# Rattus norvegicus Sult1c2 (Sulfotransferase 1C2) [Q9WUW8]

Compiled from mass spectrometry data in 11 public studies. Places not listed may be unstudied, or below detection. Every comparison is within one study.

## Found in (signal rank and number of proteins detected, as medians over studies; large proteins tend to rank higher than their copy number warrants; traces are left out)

- kidney tubules — rank 220 of 5900 (1 study)
- kidney — rank 300 of 4000 (6 studies, 85 to 790)
- glomerulus — rank 440 of 6200 (1 study)
- urine — rank 270 of 1900 (1 study)
- NR8383 cells — rank 1800 of 6000 (1 study)
- liver — rank 1200 of 2600 (5 studies, 940 to 1700)

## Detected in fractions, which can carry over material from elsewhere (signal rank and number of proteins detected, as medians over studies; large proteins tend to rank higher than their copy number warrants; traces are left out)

- outer renal cortex, depleted of abundant proteins — rank 250 of 1500 (1 study)
- juxtamedullary renal cortex, depleted of abundant proteins — rank 290 of 1500 (1 study)

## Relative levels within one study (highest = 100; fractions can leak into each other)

- kidney 100, liver 10
- kidney 100

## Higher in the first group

- morphine (10 mg/kg daily, 10 days) vs saline control, in liver microsomal fraction of adult male Wistar rats: 1.8-fold (n=3)

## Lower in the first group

- iE-DAP with CDX vs iE-DAP alone, in rat alveolar macrophage NR8383 cells: 1.9-fold (n=4)

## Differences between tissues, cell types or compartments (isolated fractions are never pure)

- kidney vs lung, in Rattus norvegicus: quantified only in kidney (n=8, technical repeats)
- kidney vs liver, in Rattus norvegicus: 5.3-fold higher (n=3)
- tubules vs glomeruli, after ex vivo perifusion, in Rattus norvegicus: 2.7-fold higher (n=3)
- lung vs kidney, in Rattus norvegicus: quantified only in kidney (n=4)
- testis vs liver, both fresh frozen, in Rattus norvegicus: quantified only in liver frozen (n=4)
- testis vs kidney, in Rattus norvegicus: quantified only in kidney (n=4)